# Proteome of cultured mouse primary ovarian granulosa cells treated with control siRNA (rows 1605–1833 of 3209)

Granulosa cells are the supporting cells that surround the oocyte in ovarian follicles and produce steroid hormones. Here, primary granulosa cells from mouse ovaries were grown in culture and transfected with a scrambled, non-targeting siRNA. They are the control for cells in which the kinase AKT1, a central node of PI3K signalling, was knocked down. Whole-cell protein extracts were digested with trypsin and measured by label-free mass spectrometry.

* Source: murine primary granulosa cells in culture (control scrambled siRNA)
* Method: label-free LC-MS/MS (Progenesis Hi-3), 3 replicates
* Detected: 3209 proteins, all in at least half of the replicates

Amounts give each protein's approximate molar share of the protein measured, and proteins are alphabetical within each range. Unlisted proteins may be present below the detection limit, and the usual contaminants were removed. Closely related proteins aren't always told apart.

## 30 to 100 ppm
* Abcd3 ATP-binding cassette sub-family D member 3 [P55096]
* Acad9 Complex I assembly factor ACAD9, mitochondrial [Q8JZN5]
* Acadsb Short/branched chain specific acyl-CoA dehydrogenase, mitochondrial [Q9DBL1]
* Acbd3 Golgi resident protein GCP60 [Q8BMP6]
* Acot13 Acyl-coenzyme A thioesterase 13 [Q9CQR4]
* Acot9 Acyl-coenzyme A thioesterase 9, mitochondrial [Q9R0X4]
* Acyp1 Acylphosphatase-1 [P56376]
* Add1 Alpha-adducin [Q9QYC0]
* Adi1 Acireductone dioxygenase [Q99JT9]
* Ahcyl1 S-adenosylhomocysteine hydrolase-like protein 1 [Q80SW1]
* Aldh4a1 Delta-1-pyrroline-5-carboxylate dehydrogenase, mitochondrial [Q8CHT0]
* Aldh7a1 Alpha-aminoadipic semialdehyde dehydrogenase [Q9DBF1]
* Ammecr1 Nuclear protein AMMECR1 [Q9JHT5]
* Ampd2 AMP deaminase 2 [Q9DBT5]
* Ampd3 AMP deaminase 3 [O08739]
* Ankfy1 Rabankyrin-5 [Q810B6]
* Apoo MICOS complex subunit Mic26 [Q9DCZ4]
* Arfgap2 ADP-ribosylation factor GTPase-activating protein 2 [Q99K28]
* Arhgef1 Rho guanine nucleotide exchange factor 1 [Q61210]
* Arih1 E3 ubiquitin-protein ligase ARIH1 [Q9Z1K5]
* Arl3 ADP-ribosylation factor-like protein 3 [Q9WUL7]
* Armc1 Armadillo repeat-containing protein 1 [Q9D7A8]
* Atxn2l Ataxin-2-like protein [Q7TQH0]
* Aup1 Lipid droplet-regulating VLDL assembly factor AUP1 [P70295]
* Bcar1 Breast cancer anti-estrogen resistance protein 1 [Q61140]
* Bcl2l13 Bcl-2-like protein 13 [P59017]
* Bola2 BolA-like protein 2 [Q8BGS2]
* Bst2 Bone marrow stromal antigen 2 [Q8R2Q8]
* Camk2g Calcium/calmodulin-dependent protein kinase type II subunit gamma [Q923T9]
* Casp3 Caspase-3 [P70677]
* Cbfb Core-binding factor subunit beta [Q08024]
* Cfdp1 Craniofacial development protein 1 [O88271]
* Chmp2b Charged multivesicular body protein 2b [Q8BJF9]
* Clasp2 CLIP-associating protein 2 [Q8BRT1]
* Clpp ATP-dependent Clp protease proteolytic subunit, mitochondrial [O88696]
* Cltb Clathrin light chain B [Q6IRU5]
* Cmc1 COX assembly mitochondrial protein homolog [Q9CPZ8]
* Cog4 Conserved oligomeric Golgi complex subunit 4 [Q8R1U1]
* Col11a1 Collagen alpha-1(XI) chain [Q61245]
* Col15a1 Collagen alpha-1(XV) chain [O35206]
* Col6a1 Collagen alpha-1(VI) chain [Q04857]
* Col6a2 Collagen alpha-2(VI) chain [Q02788]
* Cox15 Heme A synthase COX15 [Q8BJ03]
* Ctsz Cathepsin Z [Q9WUU7]
* Cul1 Cullin-1 [Q9WTX6]
* Cul3 Cullin-3 [Q9JLV5]
* Cuta Protein CutA [Q9CQ89]
* Dab2 Disabled homolog 2 [P98078]
* Ddt D-dopachrome decarboxylase [O35215]
* Ddx42 ATP-dependent RNA helicase DDX42 [Q810A7]
* Ddx46 Probable ATP-dependent RNA helicase DDX46 [Q569Z5]
* Dera Deoxyribose-phosphate aldolase [Q91YP3]
* Dhrs1 Dehydrogenase/reductase SDR family member 1 [Q99L04]
* Diablo Diablo IAP-binding mitochondrial protein [Q9JIQ3]
* Diaph1 Protein diaphanous homolog 1 [O08808]
* Dnajc7 DnaJ homolog subfamily C member 7 [Q9QYI3]
* Dnajc8 DnaJ homolog subfamily C member 8 [Q6NZB0]
* Dnm2 Dynamin-2 [P39054]
* Dph5 Diphthine methyl ester synthase [Q9CWQ0]
* Ece1 Endothelin-converting enzyme 1 [Q4PZA2]
* Ech1 Delta(3,5)-Delta(2,4)-dienoyl-CoA isomerase, mitochondrial [O35459]
* Echdc1 Ethylmalonyl-CoA decarboxylase [Q9D9V3]
* Eci2 Enoyl-CoA delta isomerase 2 [Q9WUR2]
* Edc4 Enhancer of mRNA-decapping protein 4 [Q3UJB9]
* Eif2b5/Gp5 Translation initiation factor eIF2B subunit epsilon [Q8CHW4]
* Eif4g2 Eukaryotic translation initiation factor 4 gamma 2 [Q62448]
* Eif4g3 Eukaryotic translation initiation factor 4 gamma 3 [Q80XI3]
* Eif6 Eukaryotic translation initiation factor 6 [O55135]
* Emc1 ER membrane protein complex subunit 1 [Q8C7X2]
* Emc3 ER membrane protein complex subunit 3 [Q99KI3]
* Emc4 ER membrane protein complex subunit 4 [Q9CZX9]
* Emc8 ER membrane protein complex subunit 8 [O70378]
* Eml2 Echinoderm microtubule-associated protein-like 2 [Q7TNG5]
* Ephx1 Epoxide hydrolase 1 [Q9D379]
* Etfdh Electron transfer flavoprotein-ubiquinone oxidoreductase, mitochondrial [Q921G7]
* Exoc4 Exocyst complex component 4 [O35382]
* FAM120A Constitutive coactivator of PPAR-gamma-like protein 1 [Q6A0A9]
* Fen1 Flap endonuclease 1 [P39749]
* Fip1l1 Pre-mRNA 3'-end-processing factor FIP1 [Q9D824]
* Flot2 Flotillin-2 [Q60634]
* Fmr1 Fragile X messenger ribonucleoprotein 1 [P35922]
* Frmd8 FERM domain-containing protein 8 [Q3UFK8]
* Get4 Golgi to ER traffic protein 4 homolog [Q9D1H7]
* Gfpt2 Glutamine--fructose-6-phosphate aminotransferase [isomerizing] 2 [Q9Z2Z9]
* Golga2 Golgin subfamily A member 2 [Q921M4]
* Golt1b Vesicle transport protein GOT1B [Q9CR60]
* Grb14 Growth factor receptor-bound protein 14 [Q9JLM9]
* H6pd GDH/6PGL endoplasmic bifunctional protein [Q8CFX1]
* Hagh Hydroxyacylglutathione hydrolase, mitochondrial [Q99KB8]
* Hdhd3 Haloacid dehalogenase-like hydrolase domain-containing protein 3 [Q9CYW4]
* Heatr3 HEAT repeat-containing protein 3 [Q8BQM4]
* Hexa Beta-hexosaminidase subunit alpha [P29416]
* Hexb Beta-hexosaminidase subunit beta [P20060]
* Hibadh 3-hydroxyisobutyrate dehydrogenase, mitochondrial [Q99L13]
* Hibch 3-hydroxyisobutyryl-CoA hydrolase, mitochondrial [Q8QZS1]
* Hs6st2 Heparan-sulfate 6-O-sulfotransferase 2 [Q80UW0]
* Hsdl2 Hydroxysteroid dehydrogenase-like protein 2 [Q2TPA8]
* Hspa2 Heat shock-related 70 kDa protein 2 [P17156]
* Hyi Putative hydroxypyruvate isomerase [Q8R1F5]
* Iars2 Isoleucine--tRNA ligase, mitochondrial [Q8BIJ6]
* Inppl1 Phosphatidylinositol 3,4,5-trisphosphate 5-phosphatase 2 [Q6P549]
* Irf3 Interferon regulatory factor 3 [P70671]
* Itgb5 Integrin beta-5 [O70309]
* Jpt2 Jupiter microtubule associated homolog 2 [Q6PGH2]
* Lgals3 Galectin-3 [P16110]
* Lima1 LIM domain and actin-binding protein 1 [Q9ERG0]
* Lpgat1 Acyl-CoA:lysophosphatidylglycerol acyltransferase 1 [Q91YX5]
* Lrpap1 Alpha-2-macroglobulin receptor-associated protein [P55302]
* Lsg1 Large subunit GTPase 1 homolog [Q3UM18]
* Lsm12 Protein LSM12 [Q9D0R8]
* Lsm8 U6 snRNA-associated Sm-like protein LSm8 [Q6ZWM4]
* Lss Lanosterol synthase [Q8BLN5]
* Magt1 Dolichyl-diphosphooligosaccharide--protein glycosyltransferase subunit MAGT1 [Q9CQY5]
* Mbd3 Methyl-CpG-binding domain protein 3 [Q9Z2D8]
* Mical2 [F-actin]-monooxygenase MICAL2 [Q8BML1]
* Mov10 Putative helicase MOV-10 [P23249]
* Mpst 3-mercaptopyruvate sulfurtransferase [Q99J99]
* Mrps31 Small ribosomal subunit protein mS31 [Q61733]
* Mvd Diphosphomevalonate decarboxylase [Q99JF5]
* Naa10 N-alpha-acetyltransferase 10 [Q9QY36]
* Nampt Nicotinamide phosphoribosyltransferase [Q99KQ4]
* Nckap1 Nck-associated protein 1 [P28660]
* Ndufa2 NADH dehydrogenase [ubiquinone] 1 alpha subcomplex subunit 2 [Q9CQ75]
* Ndufb7 NADH dehydrogenase [ubiquinone] 1 beta subcomplex subunit 7 [Q9CR61]
* Ndufb8 NADH dehydrogenase [ubiquinone] 1 beta subcomplex subunit 8, mitochondrial [Q9D6J5]
* Ndufs6 NADH dehydrogenase [ubiquinone] iron-sulfur protein 6, mitochondrial [P52503]
* Ndufs7 NADH dehydrogenase [ubiquinone] iron-sulfur protein 7, mitochondrial [Q9DC70]
* Ndufs8 NADH dehydrogenase [ubiquinone] iron-sulfur protein 8, mitochondrial [Q8K3J1]
* Nek7 Serine/threonine-protein kinase Nek7 [Q9ES74]
* Nif3l1 NIF3-like protein 1 [Q9EQ80]
* Nol11 Nucleolar protein 11 [Q8BJW5]
* Nup188 Nucleoporin NUP188 [Q6ZQH8]
* Pank3 Pantothenate kinase 3 [Q8R2W9]
* Parp1 Poly [ADP-ribose] polymerase 1 [P11103]
* Pbdc1 Protein PBDC1 [Q9D0B6]
* Pfdn1 Prefoldin subunit 1 [Q9CWM4]
* Pfkp ATP-dependent 6-phosphofructokinase, platelet type [Q9WUA3]
* Pfn2 Profilin-2 [Q9JJV2]
* Pgpep1 Pyroglutamyl-peptidase 1 [Q9ESW8]
* Phpt1 14 kDa phosphohistidine phosphatase [Q9DAK9]
* Pin4 Peptidyl-prolyl cis-trans isomerase NIMA-interacting 4 [Q9CWW6]
* Plbd2 Putative phospholipase B-like 2 [Q3TCN2]
* Pmm2 Phosphomannomutase 2 [Q9Z2M7]
* Pmpcb Mitochondrial-processing peptidase subunit beta [Q9CXT8]
* Postn Periostin [Q62009]
* Ppp1r14b Protein phosphatase 1 regulatory subunit 14B [Q62084]
* Ppp1r7 Protein phosphatase 1 regulatory subunit 7 [Q3UM45]
* Ppp3cc Serine/threonine-protein phosphatase 2B catalytic subunit gamma isoform [P48455]
* Ppp4r1 Serine/threonine-protein phosphatase 4 regulatory subunit 1 [Q8K2V1]
* Ppp4r3a Serine/threonine-protein phosphatase 4 regulatory subunit 3A [Q6P2K6]
* Praf2 PRA1 family protein 2 [Q9JIG8]
* Prkar2a cAMP-dependent protein kinase type II-alpha regulatory subunit [P12367]
* Prpf31 U4/U6 small nuclear ribonucleoprotein Prp31 [Q8CCF0]
* Prpf40a Pre-mRNA-processing factor 40 homolog A [Q9R1C7]
* Psip1 PC4 and SFRS1-interacting protein [Q99JF8]
* Pspc1 Paraspeckle component 1 [Q8R326]
* Ptges2 Prostaglandin E synthase 2 [Q8BWM0]
* Q8C3W1 Uncharacterized protein C1orf198 homolog
* Qdpr Dihydropteridine reductase [Q8BVI4]
* Rab4b Ras-related protein Rab-4B [Q91ZR1]
* Rae1 mRNA export factor [Q8C570]
* Raly RNA-binding protein Raly [Q64012]
* Rap2c Ras-related protein Rap-2c [Q8BU31]
* Rbm14 RNA-binding protein 14 [Q8C2Q3]
* Rbm25 RNA-binding protein 25 [B2RY56]
* Rcc2 Protein RCC2 [Q8BK67]
* Rdh11 Retinol dehydrogenase 11 [Q9QYF1]
* Riox2 Ribosomal oxygenase 2 [Q8CD15]
* Rmdn2 Regulator of microtubule dynamics protein 2 [Q8BSE0]
* Rock2 Rho-associated protein kinase 2 [P70336]
* Rprd1b Regulation of nuclear pre-mRNA domain-containing protein 1B [Q9CSU0]
* Rps6ka3 Ribosomal protein S6 kinase alpha-3 [P18654]
* Sarnp SAP domain-containing ribonucleoprotein [Q9D1J3]
* Scfd1 Sec1 family domain-containing protein 1 [Q8BRF7]
* Scoc Short coiled-coil protein [Q78YZ6]
* Scyl1 N-terminal kinase-like protein [Q9EQC5]
* Sec24a Protein transport protein Sec24A [Q3U2P1]
* Serpine1 Plasminogen activator inhibitor 1 [P22777]
* Sf3b5 Splicing factor 3B subunit 5 [Q923D4]
* Slc25a13 Electrogenic aspartate/glutamate antiporter SLC25A13, mitochondrial [Q9QXX4]
* Slc27a4 Long-chain fatty acid transport protein 4 [Q91VE0]
* Slc4a7 Sodium bicarbonate cotransporter 3 [Q8BTY2]
* Slc7a6 Y+L amino acid transporter 2 [Q8BGK6]
* Smap Small acidic protein [Q9R0P4]
* Smarcb1 SWI/SNF-related matrix-associated actin-dependent regulator of chromatin subfamily B member 1 [Q9Z0H3]
* Smg1 Serine/threonine-protein kinase SMG1 [Q8BKX6]
* Smpdl3b Acid sphingomyelinase-like phosphodiesterase 3b [P58242]
* Smu1 WD40 repeat-containing protein SMU1 [Q3UKJ7]
* Snap23 Synaptosomal-associated protein 23 [O09044]
* Snrpb2 U2 small nuclear ribonucleoprotein B'' [Q9CQI7]
* Snrpf Small nuclear ribonucleoprotein F [P62307]
* Snx1 Sorting nexin-1 [Q9WV80]
* Snx18 Sorting nexin-18 [Q91ZR2]
* Spag9 C-Jun-amino-terminal kinase-interacting protein 4 [Q58A65]
* Srrm1 Serine/arginine repetitive matrix protein 1 [Q52KI8]
* Stard10 START domain-containing protein 10 [Q9JMD3]
* Stat1 Signal transducer and activator of transcription 1 [P42225]
* Strbp Spermatid perinuclear RNA-binding protein [Q91WM1]
* Stx12 Syntaxin-12 [Q9ER00]
* Suclg2 Succinate--CoA ligase [GDP-forming] subunit beta, mitochondrial [Q9Z2I8]
* Supt5h Transcription elongation factor SPT5 [O55201]
* Tax1bp3 Tax1-binding protein 3 [Q9DBG9]
* Tbc1d10a TBC1 domain family member 10A [P58802]
* Tbc1d8b TBC1 domain family member 8B [A3KGB4]
* Timm9 Mitochondrial import inner membrane translocase subunit Tim9 [Q9WV98]
* Tiprl TIP41-like protein [Q8BH58]
* Tmco1 Calcium load-activated calcium channel [Q921L3]
* Tmem258 Dolichyl-diphosphooligosaccharide--protein glycosyltransferase subunit TMEM258 [P61166]
* Tmem86a Lysoplasmalogenase TMEM86A [Q9D8N3]
* Tor1aip1 Torsin-1A-interacting protein 1 [Q921T2]
* Tor1b Torsin-1B [Q9ER41]
* Tpr Nucleoprotein TPR [F6ZDS4]
* Tradd Tumor necrosis factor receptor type 1-associated DEATH domain protein [Q3U0V2]
* Trnt1 CCA tRNA nucleotidyltransferase 1, mitochondrial [Q8K1J6]
* Tsfm Elongation factor Ts, mitochondrial [Q9CZR8]
* Uba6 Ubiquitin-like modifier-activating enzyme 6 [Q8C7R4]
* Uchl3 Ubiquitin carboxyl-terminal hydrolase isozyme L3 [Q9JKB1]
* Ufc1 Ubiquitin-fold modifier-conjugating enzyme 1 [Q9CR09]
* Uso1 General vesicular transport factor p115 [Q9Z1Z0]
* Usp9x Ubiquitin carboxyl-terminal hydrolase 9X [P70398]
* Vasp Vasodilator-stimulated phosphoprotein [P70460]
* Vps25 Vacuolar protein-sorting-associated protein 25 [Q9CQ80]
* Vps4b Vacuolar protein sorting-associated protein 4B [P46467]
* Vps52 Vacuolar protein sorting-associated protein 52 homolog [Q8C754]
* Wbp2 WW domain-binding protein 2 [P97765]
* Wdr82 WD repeat-containing protein 82 [Q8BFQ4]
* Xpo4 Exportin-4 [Q9ESJ0]
* Xrn2 5'-3' exoribonuclease 2 [Q9DBR1]
* Znf207 BUB3-interacting and GLEBS motif-containing protein ZNF207 [Q9JMD0]